**Ppp1r18 – Phostensin in Mus musculus (entries 1 to 151 of 302)**

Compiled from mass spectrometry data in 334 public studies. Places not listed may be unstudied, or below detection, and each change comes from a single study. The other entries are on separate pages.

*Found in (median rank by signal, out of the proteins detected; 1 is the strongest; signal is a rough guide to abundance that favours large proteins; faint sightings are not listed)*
  induced regulatory T cells: no. 340 of 3800 (1 study)
  gonadal white adipocytes: no. 700 of 7600 (1 study)
  mast cells: no. 660 of 6600 (1 study)
  hepatoma cells: no. 770 of 8600 (1 study)
  BMA3.1A7 cells: no. 760 of 5500 (1 study)
  lung adenocarcinoma cells: no. 760 of 5500 (1 study)
  J774A.1 cells: no. 850 of 5900 (1 study)
  spleen B cells: no. 890 of 5900 (2 studies, 850 to 940)
  podocytes: no. 1000 of 7400 (1 study)
  CD4+ T cells: no. 1000 of 6600 (8 studies, middle half 860 to 1600)
  MutuDC cells: no. 1000 of 6400 (1 study)
  MH22a cells: no. 1000 of 6300 (1 study)
  kidney glomerulus: no. 1200 of 8800 (1 study)
  B cells: no. 1000 of 6000 (3 studies, 410 to 1900)
  E0771 cells: no. 1100 of 6000 (1 study)
  KP-1 cells: no. 850 of 3600 (1 study)
  naive CD4+ T cells: no. 870 of 3800 (3 studies, 810 to 950)
  activated CD4+ T cells: no. 990 of 4600 (2 studies, 840 to 1100)
  lymph node T cells: no. 1200 of 7000 (1 study)
  B16-F10 cells: no. 1300 of 7400 (1 study)
  peritoneal exudate cells: no. 1100 of 4700 (1 study)
  γδT17 cells: no. 1300 of 6100 (1 study)
  immortalized macrophages: no. 950 of 3400 (2 studies, 660 to 1200)
  activated B cells: no. 1400 of 7800 (2 studies, 1100 to 1800)
  Hoxb8-derived macrophages: no. 1200 of 5100 (2 studies)
  T cells: no. 1300 of 6100 (3 studies, 470 to 2300)
  bone marrow-derived macrophages: no. 1200 of 5100 (11 studies, middle half 1000 to 1500)
  RAW264.7 cells: no. 1200 of 4900 (5 studies, 740 to 1700)
  NIH-3T3 cells: no. 1300 of 5300 (6 studies, 680 to 1800)
  bone marrow pro/pre-B cells: no. 1100 of 4200 (1 study)
  tenocytes: no. 1400 of 6200 (1 study)
  pre-B cells: no. 1000 of 3000 (2 studies, 990 to 1000)
  CD8+ T cells: no. 1500 of 6500 (14 studies, middle half 1200 to 1800)
  natural killer cells: no. 1200 of 4600 (2 studies, 1100 to 1300)
  LLC cells: no. 1400 of 5500 (1 study)
  C2C12 cells: no. 1500 of 6100 (2 studies, 1400 to 1600)
  immortalized bone marrow-derived macrophages: no. 1300 of 4400 (5 studies, 430 to 1900)
  cultured microglia: no. 1700 of 7000 (1 study)
  femur: no. 1600 of 6200 (1 study)
  inhibitory forebrain neurons: no. 1200 of 3800 (1 study)
  cytotoxic T cells: no. 1600 of 6600 (5 studies, 1500 to 1800)
  bone marrow-derived dendritic cells: no. 1100 of 3200 (1 study)
  fibroblasts: no. 1600 of 6400 (2 studies, 1100 to 2100)
  liver sinusoidal endothelial cells: no. 1600 of 6500 (1 study)
  KPK cells: no. 1300 of 3700 (1 study)
  embryonic fibroblasts: no. 1500 of 5300 (24 studies, middle half 1400 to 2000)
  renal proximal tubule cells: no. 960 of 2000 (1 study)
  mesangial cells: no. 1300 of 3500 (1 study)
  marginal zone B cells: no. 1500 of 4900 (1 study)
  splenic marginal zone B cells: no. 1500 of 4900 (1 study)
  MEF cells: no. 1500 of 5100 (1 study)
  macrophages: no. 1600 of 5500 (2 studies, 1400 to 1700)
  kidney medullary cells: no. 1400 of 4200 (1 study)
  peritoneal macrophages: no. 1800 of 6800 (1 study)
  iKras PDAC cells: no. 1600 of 5100 (1 study)
  lung fibroblasts: no. 1900 of 7100 (1 study)
  pancreatic cancer cells: no. 1900 of 7100 (1 study)
  CLU177 cells: no. 1400 of 4100 (1 study)
  spleen T cells: no. 1300 of 3300 (1 study)
  bone marrow monocytes: no. 1400 of 4100 (1 study)
  glomerular endothelial cells: no. 1400 of 4000 (1 study)
  glomeruli: no. 2300 of 9700 (1 study)
  glomerulus: no. 1700 of 5100 (4 studies, 1400 to 2800)
  Th2 cells: no. 2000 of 7200 (2 studies, 1900 to 2000)
  T-cell blasts: no. 1500 of 4100 (1 study)
  peritoneal mast cells: no. 1600 of 4700 (1 study)
  Pfa1 embryonic fibroblasts: no. 1200 of 2800 (1 study)
  forearm bone: no. 1900 of 6400 (1 study)
  pelvis: no. 1800 of 6100 (1 study)
  bEnd.3 cells: no. 1700 of 5300 (2 studies, 1300 to 2200)
  bone marrow inflammatory monocytes: no. 1900 of 6700 (1 study)
  spleen: no. 2100 of 7500 (9 studies, middle half 1700 to 2600)
  naive CD8+ T cells: no. 1700 of 4700 (2 studies, 1700 to 1800)
  ML-1 cells: no. 2100 of 7000 (1 study)
  embryonic cerebral cortex: no. 2000 of 6200 (2 studies, 1800 to 2300)
  Th17 cells: no. 1800 of 4600 (2 studies, 1600 to 1900)
  Neuro-2a cells: no. 2200 of 6900 (3 studies, 1500 to 2700)
  microglia: no. 2100 of 6300 (7 studies, 780 to 3800)
  neural stem cells: no. 2100 of 6500 (2 studies, 1700 to 2600)
  C2C12 myotubes: no. 1600 of 3800 (3 studies, 1500 to 2600)
  bone marrow-derived macrophages (Mus musculus with Mycobacterium avium): no. 1300 of 2100 (1 study)
  cecal submucosal edema: no. 1300 of 2100 (1 study)
  neuroblastoma tumor: no. 2500 of 8200 (2 studies, 2300 to 2800)
  splenic red pulp macrophages: no. 2200 of 6400 (1 study)
  BV-2 cells: no. 2200 of 6100 (4 studies, 1700 to 2300)
  alveolar macrophages: no. 1800 of 4000 (1 study)
  cardiac outflow tract: no. 2200 of 6200 (1 study)
  sciatic nerve: no. 2300 of 6700 (4 studies, 1800 to 2500)
  osteoclasts: no. 1700 of 3400 (1 study)
  lung: no. 2300 of 6300 (14 studies, middle half 1700 to 2800)
  mIMCD-3 cells: no. 2100 of 5100 (2 studies, 2000 to 2100)
  RIL-175 cells: no. 1300 of 1900 (1 study)
  paw skin: no. 2500 of 6900 (2 studies, 2200 to 2700)
  spinal cord macrophages: no. 2700 of 8400 (1 study)
  muscle stem cells: no. 2300 of 5800 (2 studies, 1600 to 2900)
  lung neutrophils: no. 1900 of 4000 (2 studies, 1300 to 2500)
  Pfa1 cells: no. 1900 of 4100 (1 study)
  dorsal root ganglion: no. 2800 of 8800 (2 studies, 2600 to 3000)
  somites: no. 2600 of 7500 (1 study)
  primary myoblasts: no. 2200 of 5000 (2 studies, 1900 to 2500)
  small cell lung cancer cells: no. 2300 of 5700 (1 study)
  AML cells: no. 2300 of 5600 (1 study)
  Hoxb8-derived neutrophils: no. 2000 of 3900 (1 study)
  lung tumor: no. 2200 of 5000 (2 studies, 2100 to 2300)
  ovary: no. 2600 of 6900 (2 studies, 1800 to 3400)
  spinal cord stem cell cultures: no. 2800 of 7700 (1 study)
  pericytes: no. 2300 of 5000 (1 study)
  abscess interface (Mus musculus with Staphylococcus aureus): no. 1500 of 2200 (1 study)
  skin fibroblasts: no. 2400 of 5400 (1 study)
  posterior presomitic mesoderm: no. 2800 of 7400 (1 study)
  anterior presomitic mesoderm: no. 2800 of 7500 (1 study)
  bone marrow: no. 2900 of 7600 (2 studies, 2200 to 3500)
  cortical neurons: no. 2600 of 6000 (5 studies, 1100 to 3600)
  skeletal muscle: no. 2800 of 6500 (3 studies, 2500 to 4000)
  cortical neurons (Mus musculus with West Nile virus): no. 2400 of 4800 (1 study)
  neocortex: no. 2500 of 5100 (1 study)
  IMG microglial cells: no. 3100 of 7700 (2 studies, 3000 to 3100)
  subcutaneous white adipose tissue: no. 2800 of 6100 (3 studies, 2400 to 3300)
  mammary tumor cells: no. 1800 of 2700 (1 study)
  AML12 cells: no. 2300 of 4100 (3 studies, 1700 to 2400)
  lineage-negative bone marrow cells: no. 2200 of 4000 (1 study)
  blood basophils: no. 2200 of 3700 (1 study)
  blood myeloid cells: no. 2800 of 6000 (1 study)
  aorta: no. 2500 of 4800 (1 study)
  thymus: no. 3200 of 7900 (2 studies, 2200 to 4100)
  gonadal adipose tissue: no. 2900 of 6400 (1 study)
  B16 cells: no. 2700 of 5600 (1 study)
  blood progenitor cells: no. 3400 of 8300 (1 study)
  intestine: no. 3300 of 7800 (2 studies, 2900 to 3800)
  testis: no. 3300 of 7800 (4 studies, 320 to 4300)
  bone marrow neutrophils: no. 2400 of 4000 (3 studies, 1400 to 2700)
  heart: no. 3000 of 6500 (3 studies, 2400 to 3600)
  Ba/F3 cells: no. 2800 of 5300 (2 studies, 2300 to 3300)
  pancreatic epithelial cells: no. 2800 of 5400 (1 study)
  midbrain: no. 2800 of 5100 (1 study)
  spinal cord neural stem cells: no. 2900 of 5400 (1 study)
  visceral adipose tissue: no. 3100 of 6300 (2 studies, 2100 to 4100)
  liver endothelial cells: no. 2500 of 4100 (1 study)
  activated splenocytes: no. 2800 of 5000 (1 study)
  GT1-7 cells: no. 2400 of 3700 (1 study)
  stomach: no. 3600 of 7700 (2 studies, 3400 to 3700)
  embryo head: no. 3500 of 7400 (1 study)
  Hoxb8 progenitor cells: no. 2800 of 4800 (1 study)
  calvarial osteoblasts: no. 2800 of 4800 (1 study)
  diaphragm: no. 3200 of 6100 (1 study)
  colon: no. 3800 of 8200 (4 studies, 2500 to 4500)
  epididymal white adipose tissue: no. 3300 of 6200 (3 studies, 2700 to 3600)
  calvaria: no. 2800 of 4600 (1 study)
  large intestine: no. 3600 of 7300 (1 study)
  spermatogonia: no. 3300 of 5900 (2 studies, 3000 to 3500)
  subcutaneous adipose tissue: no. 3400 of 6200 (2 studies, 2400 to 4400)